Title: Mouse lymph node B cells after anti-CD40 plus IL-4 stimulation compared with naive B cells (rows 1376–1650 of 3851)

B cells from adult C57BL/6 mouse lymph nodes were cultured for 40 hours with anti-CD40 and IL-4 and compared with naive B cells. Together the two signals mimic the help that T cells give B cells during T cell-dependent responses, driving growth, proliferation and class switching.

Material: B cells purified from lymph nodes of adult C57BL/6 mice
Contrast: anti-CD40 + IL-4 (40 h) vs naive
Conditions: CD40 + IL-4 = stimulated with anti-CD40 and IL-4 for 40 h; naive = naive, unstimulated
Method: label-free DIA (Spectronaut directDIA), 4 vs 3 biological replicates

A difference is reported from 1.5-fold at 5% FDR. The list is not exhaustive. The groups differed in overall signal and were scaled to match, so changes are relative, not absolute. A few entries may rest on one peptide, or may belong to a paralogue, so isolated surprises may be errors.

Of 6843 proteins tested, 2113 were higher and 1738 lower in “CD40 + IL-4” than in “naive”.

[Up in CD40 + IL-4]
WD repeat-containing protein 26 (Wdr26) [Q8C6G8]: 3.2×, 4/4 agree; Copper chaperone for superoxide dismutase (Ccs) [Q9WU84]: 3.2×, 4/4 agree; Protein kinase C alpha type (Prkca) [P20444]: 3.2×, 4/4 agree; Forkhead box protein N3 (Foxn3) [Q499D0]: 3.1×, 4/4 agree; GATOR2 complex protein WDR59 (Wdr59) [Q8C0M0]: 3.1×, 4/4 agree; Bifunctional arginine demethylase and lysyl-hydroxylase JMJD6 (Jmjd6) [Q9ERI5]: 3.1×, 4/4 agree; Protein N-lysine methyltransferase METTL21D (Vcpkmt) [Q8C436]: 3.1×, 4/4 agree; Protein SLX4IP (Slx4ip) [Q9D7Y9]: 3.1×, 4/4 agree; Structure-specific endonuclease subunit SLX4 (Slx4) [Q6P1D7]: 3.1×, 4/4 agree; Protein LSM12 (Lsm12) [Q9D0R8]: 3.1×, 4/4 agree; Gamma-secretase subunit APH-1A (Aph1a) [Q8BVF7]: 3.1×, 4/4 agree; Inosine-5'-monophosphate dehydrogenase 2 (Impdh2) [P24547]: 3.1×, 4/4 agree; ATP-dependent RNA helicase DDX54 (Ddx54) [Q8K4L0]: 3.1×, 4/4 agree; Succinate dehydrogenase assembly factor 4, mitochondrial (Sdhaf4) [Q8BTE0]: 3.1×, 4/4 agree; Nuclear pore glycoprotein p62 (Nup62) [Q63850]: 3.1×, 4/4 agree; Transmembrane protein 9B (Tmem9b) [Q9JJR8]: 3.1×, 4/4 agree; Threonylcarbamoyladenosine tRNA methylthiotransferase (Cdkal1) [Q91WE6]: 3.1×, 4/4 agree; Q6BMS1 homolog, ribosome assembly protein (Yeast) (Bms1) [Q6PGF5]: 3.1×, 4/4 agree; Mitochondrial dicarboxylate carrier (Slc25a10) [Q9QZD8]: 3.1×, 4/4 agree; CLIP-associating protein 1 (Clasp1) [Q80TV8]: 3.1×, 4/4 agree; Cyclin-dependent kinase 6 (Cdk6) [Q64261]: 3.1×, 4/4 agree; Protein phosphatase 1 regulatory subunit 14B (Ppp1r14b) [Q62084]: 3.1×, 4/4 agree; Phosphorylase b kinase regulatory subunit alpha, liver isoform (Phka2) [Q8BWJ3]: 3.1×, 4/4 agree.
RNA exonuclease 1 homolog (Rexo1) [Q7TT28]: 3.1×, 4/4 agree; MKI67 FHA domain-interacting nucleolar phosphoprotein (Nifk) [Q91VE6]: 3.1×, 4/4 agree; Chloride intracellular channel protein 4 (Clic4) [Q9QYB1]: 3.1×, 4/4 agree; Protein ITPRID2 (Itprid2) [Q922B9]: 3.1×, 4/4 agree; ATP synthase mitochondrial F1 complex assembly factor 2 (Atpaf2) [Q91YY4]: 3.1×, 4/4 agree; Transmembrane protein 41B (Tmem41b) [Q8K1A5]: 3.1×, 4/4 agree; Tudor domain-containing protein 3 (Tdrd3) [Q91W18]: 3.1×, 4/4 agree; Transcription factor JunD (Jund) [P15066]: 3.1×, 4/4 agree; Glutathione S-transferase omega-1 (Gsto1) [O09131]: 3.1×, 4/4 agree; Beta-1,4-galactosyltransferase 1 (B4galt1) [P15535]: 3×, 4/4 agree; Angiogenic factor with G patch and FHA domains 1 (Aggf1) [Q7TN31]: 3×, 4/4 agree; Histone acetyltransferase type B catalytic subunit (Hat1) [Q8BY71]: 3×, 4/4 agree; Protein phosphatase 1 regulatory subunit 35 (Ppp1r35) [Q9D8C8]: 3×, 4/4 agree; Protein RRP5 homolog (Pdcd11) [Q6NS46]: 3×, 4/4 agree; AT-rich interactive domain-containing protein 3A (Arid3a) [Q62431]: 3×, 4/4 agree; Cation-independent mannose-6-phosphate receptor (Igf2r) [Q07113]: 3×, 4/4 agree; ATP-dependent 6-phosphofructokinase, platelet type (Pfkp) [Q9WUA3]: 3×, 4/4 agree; Palmitoyltransferase ZDHHC5 (Zdhhc5) [Q8VDZ4]: 3×, 4/4 agree; Small ribosomal subunit protein mS35 (Mrps35) [Q8BJZ4]: 3×, 4/4 agree; Prolyl 3-hydroxylase OGFOD1 (Ogfod1) [Q3U0K8]: 3×, 4/4 agree; DNA-directed RNA polymerase III subunit RPC8 (Polr3h) [Q9D2C6]: 3×, 4/4 agree; H-2 class I histocompatibility antigen, Q8 alpha chain (H2-Q8) [P14430]: 3×, 4/4 agree; S-adenosyl-L-methionine-dependent tRNA 4-demethylwyosine synthase TYW1 (Tyw1) [Q8BJM7]: 3×, 4/4 agree.
E9Zinc finger CCCH type containing 7 A (Zc3h7a) [E9PWW6]: 3×, 4/4 agree; Outer mitochondrial transmembrane helix translocase (Atad1) [Q9D5T0]: 3×, 4/4 agree; Large ribosomal subunit protein bL32m (Mrpl32) [Q9DCI9]: 3×, 4/4 agree; Tyrosine-protein kinase JAK2 (Jak2) [Q62120]: 3×, 4/4 agree; ATPase PAAT (Paat) [Q9D2Q3]: 3×, 4/4 agree; Vigilin (Hdlbp) [Q8VDJ3]: 3×, 4/4 agree; Kinase suppressor of Ras 1 (Ksr1) [Q61097]: 3×, 4/4 agree; Complex I intermediate-associated protein 30, mitochondrial (Ndufaf1) [Q9CWX2]: 3×, 4/4 agree; Signal peptide peptidase-like 2A (Sppl2a) [Q9JJF9]: 3×, 4/4 agree; BCL2/adenovirus E1B 19 kDa protein-interacting protein 3-like (Bnip3l) [Q9Z2F7]: 3×, 4/4 agree; Protein MEMO1 (Memo1) [Q91VH6]: 3×, 4/4 agree; Ubiquinol-cytochrome c reductase complex assembly factor 5 (Uqcc5) [Q8C1Q6]: 3×, 4/4 agree; Selenocysteine insertion sequence-binding protein 2 (Secisbp2) [Q3U1C4]: 3×, 4/4 agree; DNA-directed RNA polymerase I subunit RPA49 (Polr1e) [Q8K202]: 3×, 4/4 agree; Neudesin (Nenf) [Q9CQ45]: 3×, 4/4 agree; Raftlin (Rftn1) [Q6A0D4]: 3×, 4/4 agree; Dedicator of cytokinesis protein 10 (Dock10) [Q8BZN6]: 3×, 4/4 agree; Cyclin-H (Ccnh) [Q61458]: 3×, 4/4 agree; Large ribosomal subunit protein uL3m (Mrpl3) [Q99N95]: 3×, 4/4 agree; Glycylpeptide N-tetradecanoyltransferase 2 (Nmt2) [O70311]: 3×, 4/4 agree; Zinc finger protein 14 (Zfp14) [P10755]: 3×, 4/4 agree; General transcription factor IIE subunit 2 (Gtf2e2) [Q9D902]: 3×, 4/4 agree; HIG1 domain family member 1A, mitochondrial (Higd1a) [Q9JLR9]: 3×, 4/4 agree.
Tubulin beta-5 chain (Tubb5) [P99024]: 3×, 4/4 agree; Glucose-6-phosphatase 3 (G6pc3) [Q6NSQ9]: 3×, 4/4 agree; Putative pre-mRNA-splicing factor ATP-dependent RNA helicase DHX32 (Dhx32) [Q8BZS9]: 3×, 4/4 agree; DNA-directed RNA polymerase I subunit RPA1 (Polr1a) [O35134]: 3×, 4/4 agree; FAST kinase domain-containing protein 2, mitochondrial (Fastkd2) [Q922E6]: 2.9×, 4/4 agree; Dephospho-CoA kinase domain-containing protein (Dcakd) [Q8BHC4]: 2.9×, 4/4 agree; Heme transporter HRG1 (Slc48a1) [Q9D8M3]: 2.9×, 4/4 agree; Plasmanylethanolamine desaturase 1 (Peds1) [Q99LQ7]: 2.9×, 4/4 agree; Rab11 family-interacting protein 1 (Rab11fip1) [Q9D620]: 2.9×, 4/4 agree; Inositol monophosphatase 2 (Impa2) [Q91UZ5]: 2.9×, 4/4 agree; Zinc-regulated GTPase metalloprotein activator 1 (Zng1) [Q8VEH6]: 2.9×, 4/4 agree; Coiled-coil domain-containing protein 97 (Ccdc97) [Q9DBT3]: 2.9×, 4/4 agree; TCF3 fusion partner homolog (Tfpt) [Q3U1J1]: 2.9×, 4/4 agree; Aminoacyl tRNA synthase complex-interacting multifunctional protein 2 (Aimp2) [Q8R010]: 2.9×, 4/4 agree; Centrosomal protein of 97 kDa (Cep97) [Q9CZ62]: 2.9×, 4/4 agree; E3 ubiquitin-protein ligase HERC2 (Herc2) [Q4U2R1]: 2.9×, 4/4 agree; Probable ATP-dependent RNA helicase DDX20 (Ddx20) [Q9JJY4]: 2.9×, 4/4 agree; Vacuolar protein sorting-associated protein 26B (Vps26b) [Q8C0E2]: 2.9×, 4/4 agree; Nuclear valosin-containing protein-like (Nvl) [Q9DBY8]: 2.9×, 4/4 agree; Signal recognition particle receptor subunit alpha (Srpra) [Q9DBG7]: 2.9×, 4/4 agree; Recombining binding protein suppressor of hairless (Rbpj) [P31266]: 2.9×, 4/4 agree; E9Golgi autoantigen, golgin subfamily b, macrogolgin 1 (Golgb1) [E9PVZ8]: 2.9×, 4/4 agree; MORF4 family-associated protein 1 (Mrfap1) [Q9CQL7]: 2.9×, 4/4 agree.
Multifunctional protein CAD (Cad) [B2RQC6]: 2.9×, 4/4 agree; Neugrin (Ngrn) [Q99KS2]: 2.9×, 4/4 agree; DENN domain-containing protein 11 (Dennd11) [Q3UHG7]: 2.9×, 4/4 agree; DnaJ homolog subfamily C member 3 (Dnajc3) [Q91YW3]: 2.9×, 4/4 agree; Neuroplastin (Nptn) [P97300]: 2.9×, 4/4 agree; cAMP-regulated phosphoprotein 19 (Arpp19) [P56212]: 2.9×, 4/4 agree; Phospholipid-transporting ATPase IF (Atp11b) [Q6DFW5]: 2.9×, 4/4 agree; Catenin alpha-1 (Ctnna1) [P26231]: 2.9×, 4/4 agree; Importin subunit alpha-4 (Kpna3) [O35344]: 2.8×, 4/4 agree; Mitochondrial inner membrane m-AAA protease component AFG3L1 (Afg3l1) [Q920A7]: 2.8×, 4/4 agree; Ribosomal L1 domain-containing protein 1 (Rsl1d1) [Q8BVY0]: 2.8×, 4/4 agree; HBS1-like protein (Hbs1l) [Q69ZS7]: 2.8×, 4/4 agree; Cytochrome c oxidase subunit 7C, mitochondrial (Cox7c) [P17665]: 2.8×, 3/3 agree; Bis(monoacylglycero)phosphate synthase CLN5 (Cln5) [Q3UMW8]: 2.8×, 4/4 agree; Signal transducer and activator of transcription 5A (Stat5a) [P42230]: 2.8×, 4/4 agree; Small ribosomal subunit protein uS5 (Rps2) [P25444]: 2.8×, 4/4 agree; Nucleolar protein 14 (Nop14) [Q8R3N1]: 2.8×, 4/4 agree; DNA excision repair protein ERCC-6 (Ercc6) [F8VPZ5]: 2.8×, 4/4 agree; Large ribosomal subunit protein mL45 (Mrpl45) [Q9D0Q7]: 2.8×, 4/4 agree; Eukaryotic translation elongation factor 1 epsilon-1 (Eef1e1) [Q9D1M4]: 2.8×, 4/4 agree; NADH dehydrogenase [ubiquinone] 1 alpha subcomplex assembly factor 2 (Ndufaf2) [Q59J78]: 2.8×, 4/4 agree; Glutamate-rich WD repeat-containing protein 1 (Grwd1) [Q810D6]: 2.8×, 4/4 agree; Zinc finger protein ZFP2 (Zfp2) [P08043]: 2.8×, 4/4 agree.
Double-stranded RNA-binding protein Staufen homolog 1 (Stau1) [Q9Z108]: 2.8×, 4/4 agree; Large ribosomal subunit protein uL15 (Rpl27a) [P14115]: 2.8×, 4/4 agree; Small ribosomal subunit protein uS12m (Mrps12) [O35680]: 2.8×, 4/4 agree; Nuclear receptor subfamily 2 group C member 1 (Nr2c1) [Q505F1]: 2.8×, 4/4 agree; Prefoldin subunit 5 (Pfdn5) [Q9WU28]: 2.8×, 4/4 agree; Transmembrane protein 214 (Tmem214) [Q8BM55]: 2.8×, 4/4 agree; RNA-binding motif, single-stranded-interacting protein 3 (Rbms3) [Q8BWL5]: 2.8×, 3/3 agree; H-2 class I histocompatibility antigen, K-B alpha chain (H2-K1) [P01901]: 2.8×, 4/4 agree; Small ribosomal subunit protein uS10m (Mrps10) [Q80ZK0]: 2.8×, 4/4 agree; 3-keto-steroid reductase/17-beta-hydroxysteroid dehydrogenase 7 (Hsd17b7) [O88736]: 2.8×, 4/4 agree; Armadillo repeat-containing protein 6 (Armc6) [Q8BNU0]: 2.8×, 4/4 agree; Procollagen galactosyltransferase 1 (Colgalt1) [Q8K297]: 2.8×, 4/4 agree; Lysine-specific demethylase 4A (Kdm4a) [Q8BW72]: 2.8×, 4/4 agree; Fatty acid CoA ligase Acsl3 (Acsl3) [Q9CZW4]: 2.8×, 4/4 agree; Large ribosomal subunit protein uL30m (Mrpl30) [Q9D7N6]: 2.8×, 4/4 agree; General transcription factor IIE subunit 1 (Gtf2e1) [Q9D0D5]: 2.8×, 4/4 agree; Intermembrane lipid transfer protein VPS13A (Vps13a) [Q5H8C4]: 2.8×, 4/4 agree; Large ribosomal subunit protein uL2 (Rpl8) [P62918]: 2.8×, 4/4 agree; Cytokine receptor common subunit gamma (Il2rg) [P34902]: 2.8×, 4/4 agree; Lon protease homolog 2, peroxisomal (Lonp2) [Q9DBN5]: 2.8×, 4/4 agree; Cilia- and flagella-associated protein 298 (Cfap298) [Q8BL95]: 2.8×, 4/4 agree; Alanine--tRNA ligase, cytoplasmic (Aars1) [Q8BGQ7]: 2.8×, 4/4 agree.

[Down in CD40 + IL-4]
cAMP-dependent protein kinase catalytic subunit PRKX (Prkx) [Q922R0]: 2.9×, 4/4 agree; A0A0A6Immunoglobulin heavy constant delta (Ighd) [A0A0A6YXD7]: 2.8×, 4/4 agree; Decapping and exoribonuclease protein (Dxo) [O70348]: 2.8×, 3/3 agree; Serine/threonine-protein kinase ULK3 (Ulk3) [Q3U3Q1]: 2.8×, 4/4 agree; Solute carrier family 12 member 6 (Slc12a6) [Q924N4]: 2.8×, 4/4 agree; N-acylneuraminate cytidylyltransferase (Cmas) [Q99KK2]: 2.8×, 4/4 agree; Sideroflexin-2 (Sfxn2) [Q925N2]: 2.8×, 4/4 agree; Putative protein-lysine deacylase ABHD14B (Abhd14b) [Q8VCR7]: 2.8×, 4/4 agree; GTPase IMAP family member 8 (Gimap8) [Q75N62]: 2.8×, 4/4 agree; Spectrin beta chain, non-erythrocytic 1 (Sptbn1) [Q62261]: 2.8×, 4/4 agree; Phosphatidylinositol 5-phosphate 4-kinase type-2 beta (Pip4k2b) [Q80XI4]: 2.8×, 4/4 agree; Forkhead box protein J2 (Foxj2) [Q9ES18]: 2.8×, 4/4 agree; Nuclear ubiquitous casein and cyclin-dependent kinase substrate 1 (Nucks1) [Q80XU3]: 2.8×, 4/4 agree.
Sphingomyelin phosphodiesterase 2 (Smpd2) [O70572]: 2.8×, 4/4 agree; Sulfite oxidase, mitochondrial (Suox) [Q8R086]: 2.8×, 4/4 agree; Protein unc-119 homolog A (Unc119) [Q9Z2R6]: 2.8×, 4/4 agree; ADP-ribosylation factor-binding protein GGA1 (Gga1) [Q8R0H9]: 2.8×, 4/4 agree; Hemoglobin subunit alpha (Hba) [P01942]: 2.8×, 4/4 agree; CYFIP-related Rac1 interactor A (Cyria) [Q8BHZ0]: 2.8×, 4/4 agree; N-acylethanolamine-hydrolyzing acid amidase (Naaa) [Q9D7V9]: 2.8×, 4/4 agree; Arf-GAP with coiled-coil, ANK repeat and PH domain-containing protein 1 (Acap1) [Q8K2H4]: 2.8×, 4/4 agree; Vitamin K epoxide reductase complex subunit 1 (Vkorc1) [Q9CRC0]: 2.8×, 4/4 agree; E3 ubiquitin-protein ligase CBL-B (Cblb) [Q3TTA7]: 2.8×, 4/4 agree; Q68Rho guanine nucleotide exchange factor (GEF) 11 (Arhgef11) [Q68FM7]: 2.8×, 4/4 agree; Protein KHNYN (Khnyn) [Q80U38]: 2.8×, 4/4 agree; NPC intracellular cholesterol transporter 1 (Npc1) [O35604]: 2.8×, 4/4 agree.
Collagen alpha-1(I) chain (Col1a1) [P11087]: 2.8×, 3/3 agree; Runt-related transcription factor 1 (Runx1) [Q03347]: 2.8×, 4/4 agree; Transcription termination factor 2, mitochondrial (Mterf2) [Q8BKY8]: 2.8×, 3/3 agree; TBC1 domain family member 8B (Tbc1d8b) [A3KGB4]: 2.8×, 4/4 agree; Phosphoenolpyruvate carboxykinase [GTP], mitochondrial (Pck2) [Q8BH04]: 2.8×, 4/4 agree; E9Q6Progesterone immunomodulatory binding factor 1 (Pibf1) [E9Q6K3]: 2.7×, 4/4 agree; Oxysterols receptor LXR-beta (Nr1h2) [Q60644]: 2.7×, 4/4 agree; Homeobox protein PKNOX1 (Pknox1) [O70477]: 2.7×, 4/4 agree; SUN domain-containing protein 2 (Sun2) [Q8BJS4]: 2.7×, 4/4 agree; 3-oxoacyl-[acyl-carrier-protein] synthase, mitochondrial (Oxsm) [Q9D404]: 2.7×, 4/4 agree; Required for meiotic nuclear division protein 1 homolog (Rmnd1) [Q8CI78]: 2.7×, 4/4 agree; Actin-binding protein WASF2 (Wasf2) [Q8BH43]: 2.7×, 4/4 agree; Acyl-coenzyme A thioesterase 11 (Acot11) [Q8VHQ9]: 2.7×, 4/4 agree.
Low affinity immunoglobulin gamma Fc region receptor II (Fcgr2) [P08101]: 2.7×, 4/4 agree; EKC/KEOPS complex subunit Tp53rkb (Tp53rkb) [Q99PW4]: 2.7×, 4/4 agree; Inactive hydroxysteroid dehydrogenase-like protein 1 (Hsdl1) [Q8BTX9]: 2.7×, 4/4 agree; Thioredoxin-related transmembrane protein 4 (Tmx4) [Q8C0L0]: 2.7×, 4/4 agree; N-glycosylase/DNA lyase (Ogg1) [O08760]: 2.7×, 4/4 agree; Leukotriene A-4 hydrolase (Lta4h) [P24527]: 2.7×, 4/4 agree; Acyl-coenzyme A synthetase ACSM5, mitochondrial (Acsm5) [Q8BGA8]: 2.7×, 4/4 agree; Gamma-tubulin complex component 6 (Tubgcp6) [G5E8P0]: 2.7×, 4/4 agree; Tyrosine-protein kinase CSK (Csk) [P41241]: 2.7×, 4/4 agree; Cytosolic arginine sensor for mTORC1 subunit 1 (Castor1) [Q9CWQ8]: 2.7×, 4/4 agree; ARL14 effector protein (Arl14ep) [Q8BIX3]: 2.7×, 4/4 agree; Spectrin alpha chain, non-erythrocytic 1 (Sptan1) [P16546]: 2.7×, 4/4 agree; Programmed cell death protein 10 (Pdcd10) [Q8VE70]: 2.7×, 4/4 agree.
N(6)-adenosine-methyltransferase non-catalytic subunit METTL14 (Mettl14) [Q3UIK4]: 2.7×, 4/4 agree; Cytochrome b-c1 complex subunit 10 (Uqcr11) [Q9CPX8]: 2.7×, 4/4 agree; Pleckstrin homology domain-containing family A member 1 (Plekha1) [Q8BUL6]: 2.7×, 4/4 agree; Transcription factor COE1 (Ebf1) [Q07802]: 2.7×, 4/4 agree; Peptidyl-prolyl cis-trans isomerase-like 4 (Ppil4) [Q9CXG3]: 2.7×, 4/4 agree; Adrenocortical dysplasia protein (Acd) [Q5EE38]: 2.7×, 4/4 agree; Neuferricin (Cyb5d2) [Q5SSH8]: 2.7×, 4/4 agree; Chromobox protein homolog 3 (Cbx3) [P23198]: 2.7×, 4/4 agree; Damage-control phosphatase ARMT1 (Armt1) [A6H630]: 2.7×, 4/4 agree; Protein FRG1 (Frg1) [P97376]: 2.7×, 4/4 agree; Ig heavy chain V-III region A4 (P01796): 2.7×, 4/4 agree; Nuclear transcription factor Y subunit gamma (Nfyc) [P70353]: 2.7×, 4/4 agree; SWI/SNF-related matrix-associated actin-dependent regulator of chromatin subfamily A member 2 (Smarca2) [Q6DIC0]: 2.7×, 4/4 agree.
Early estrogen-induced gene 1 protein (Eeig1) [Q78T81]: 2.7×, 4/4 agree; Ubiquitin-like protein ISG15 (Isg15) [Q64339]: 2.7×, 4/4 agree; Serine/threonine-protein phosphatase 6 regulatory ankyrin repeat subunit B (Ankrd44) [B2RXR6]: 2.7×, 4/4 agree; Ubiquitin carboxyl-terminal hydrolase 3 (Usp3) [Q91W36]: 2.7×, 4/4 agree; Zinc finger protein Aiolos (Ikzf3) [O08900]: 2.6×, 4/4 agree; Twinfilin-2 (Twf2) [Q9Z0P5]: 2.6×, 4/4 agree; Peroxisomal carnitine O-octanoyltransferase (Crot) [Q9DC50]: 2.6×, 4/4 agree; Calponin-2 (Cnn2) [Q08093]: 2.6×, 4/4 agree; Protein N-terminal glutamine amidohydrolase (Ntaq1) [Q80WB5]: 2.6×, 3/3 agree; V-type proton ATPase 116 kDa subunit a 2 (Atp6v0a2) [P15920]: 2.6×, 4/4 agree; Galectin-8 (Lgals8) [Q9JL15]: 2.6×, 4/4 agree; DNA polymerase delta subunit 4 (Pold4) [Q9CWP8]: 2.6×, 4/4 agree; Rhombotin-2 (Lmo2) [P25801]: 2.6×, 2/2 agree.
Nondiscriminating glutamyl-tRNA synthetase EARS2, mitochondrial (Ears2) [Q9CXJ1]: 2.6×, 4/4 agree; Reticulocalbin-2 (Rcn2) [Q8BP92]: 2.6×, 4/4 agree; DNA topoisomerase 2-beta (Top2b) [Q64511]: 2.6×, 4/4 agree; LIM and SH3 domain protein 1 (Lasp1) [Q61792]: 2.6×, 4/4 agree; Chromatin-remodeling ATPase INO80 (Ino80) [Q6ZPV2]: 2.6×, 4/4 agree; G protein-coupled receptor kinase 6 (Grk6) [O70293]: 2.6×, 4/4 agree; TATA box-binding protein-like 1 (Tbpl1) [P62340]: 2.6×, 4/4 agree; Metalloendopeptidase OMA1, mitochondrial (Oma1) [Q9D8H7]: 2.6×, 4/4 agree; GA-binding protein subunit beta-2 (Gabpb2) [P81069]: 2.6×, 4/4 agree; Structure-specific endonuclease subunit MUS81 (Mus81) [Q91ZJ0]: 2.6×, 4/4 agree; Septin-1 (Septin1) [P42209]: 2.6×, 4/4 agree; Nuclear respiratory factor 1 (Nrf1) [Q9WU00]: 2.6×, 4/4 agree; Solute carrier family 15 member 4 (Slc15a4) [Q91W98]: 2.6×, 4/4 agree.
Transmembrane protein 201 (Tmem201) [A2A8U2]: 2.6×, 4/4 agree; Inositol polyphosphate 1-phosphatase (Inpp1) [P49442]: 2.6×, 4/4 agree; Solute carrier family 66 member 3 (Slc66a3) [Q8C6U2]: 2.6×, 4/4 agree; AP-5 complex subunit mu-1 (Ap5m1) [Q8BJ63]: 2.6×, 4/4 agree; Vesicle-fusing ATPase (Nsf) [P46460]: 2.6×, 4/4 agree; Glutamine-dependent NAD(+) synthetase (Nadsyn1) [Q711T7]: 2.6×, 4/4 agree; Coiled-coil domain-containing protein 90B, mitochondrial (Ccdc90b) [Q8C3X2]: 2.6×, 4/4 agree; Apolipoprotein A-I (Apoa1) [Q00623]: 2.6×, 4/4 agree; Moesin (Msn) [P26041]: 2.6×, 4/4 agree; tRNA-dihydrouridine(47) synthase [NAD(P)(+)]-like (Dus3l) [Q91XI1]: 2.6×, 4/4 agree; E9Phosphatidylinositol-4-phosphate 3-kinase catalytic subunit type 2 beta (Pik3c2b) [E9QAN8]: 2.6×, 4/4 agree; MOB kinase activator 3A (Mob3a) [Q8BSU7]: 2.6×, 4/4 agree; Plastin-2 (Lcp1) [Q61233]: 2.6×, 4/4 agree.
Ubiquitin-conjugating enzyme E2 G2 (Ube2g2) [P60605]: 2.6×, 4/4 agree; F-box/LRR-repeat protein 20 (Fbxl20) [Q9CZV8]: 2.6×, 4/4 agree; Inter-alpha-trypsin inhibitor heavy chain H2 (Itih2) [Q61703]: 2.6×, 4/4 agree; 182 kDa tankyrase-1-binding protein (Tnks1bp1) [P58871]: 2.6×, 4/4 agree; Albumin (Alb) [P07724]: 2.6×, 4/4 agree; Interferon-stimulated 20 kDa exonuclease-like 2 (Isg20l2) [Q3U1G5]: 2.6×, 4/4 agree; 5'(3')-deoxyribonucleotidase, cytosolic type (Nt5c) [Q9JM14]: 2.6×, 4/4 agree; L-xylulose reductase (Dcxr) [Q91X52]: 2.6×, 4/4 agree; Lactoylglutathione lyase (Glo1) [Q9CPU0]: 2.6×, 4/4 agree; Serine/threonine-protein phosphatase 2A activator (Ptpa) [P58389]: 2.6×, 4/4 agree; Inositol monophosphatase 1 (Impa1) [O55023]: 2.6×, 4/4 agree; Proline-rich protein 12 (Prr12) [E9PYL2]: 2.6×, 4/4 agree; CYFIP-related Rac1 interactor B (Cyrib) [Q921M7]: 2.6×, 4/4 agree.
Q91V-type proton ATPase subunit a (Tcirg1) [Q91W06]: 2.6×, 4/4 agree; Phosphatidylserine synthase 1 (Ptdss1) [Q99LH2]: 2.5×, 4/4 agree; Prostaglandin reductase-3 (Ptgr3) [Q8BGC4]: 2.5×, 4/4 agree; Cytohesin-interacting protein (Cytip) [Q91VY6]: 2.5×, 4/4 agree; Acidic leucine-rich nuclear phosphoprotein 32 family member B (Anp32b) [Q9EST5]: 2.5×, 4/4 agree; Lysosomal Pro-X carboxypeptidase (Prcp) [Q7TMR0]: 2.5×, 4/4 agree; F-BAR and double SH3 domains protein 1 (Fchsd1) [Q6PFY1]: 2.5×, 4/4 agree; Radixin (Rdx) [P26043]: 2.5×, 4/4 agree; SUMO-conjugating enzyme UBC9 (Ube2i) [P63280]: 2.5×, 4/4 agree; Delta(14)-sterol reductase LBR (Lbr) [Q3U9G9]: 2.5×, 4/4 agree; Tetraspanin-13 (Tspan13) [Q9D8C2]: 2.5×, 4/4 agree; Methylated-DNA--protein-cysteine methyltransferase (Mgmt) [P26187]: 2.5×, 4/4 agree; 6-phosphogluconolactonase (Pgls) [Q9CQ60]: 2.5×, 4/4 agree.
Ubiquitin carboxyl-terminal hydrolase 46 (Usp46) [P62069]: 2.5×, 3/3 agree; Leucyl-cystinyl aminopeptidase (Lnpep) [Q8C129]: 2.5×, 4/4 agree; GA-binding protein subunit beta-1 (Gabpb1) [Q00420]: 2.5×, 4/4 agree; Leptin receptor gene-related protein (Leprot) [O89013]: 2.5×, 2/2 agree; Glucocorticoid modulatory element-binding protein 2 (Gmeb2) [P58929]: 2.5×, 4/4 agree; CDP-diacylglycerol--inositol 3-phosphatidyltransferase (Cdipt) [Q8VDP6]: 2.5×, 4/4 agree; G patch domain-containing protein 11 (Gpatch11) [Q3UFS4]: 2.5×, 4/4 agree; tRNA N6-adenosine threonylcarbamoyltransferase (Osgep) [Q8BWU5]: 2.5×, 4/4 agree.